## mrj – Mrj, isoform E, Drosophila melanogaster

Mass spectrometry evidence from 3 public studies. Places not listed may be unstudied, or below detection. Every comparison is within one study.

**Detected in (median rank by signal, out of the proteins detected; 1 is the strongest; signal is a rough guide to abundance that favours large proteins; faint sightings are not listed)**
* testis; no. 1000 of 5700 (1 study)
* S2R+ cells; no. 2800 of 4200 (1 study)

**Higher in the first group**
* salm knockdown vs wild type — indirect flight muscles of adult Drosophila melanogaster — 7.3-fold (n=2)

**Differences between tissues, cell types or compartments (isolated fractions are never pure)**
* jump muscle vs flight muscle — Drosophila melanogaster — 10-fold higher (n=2)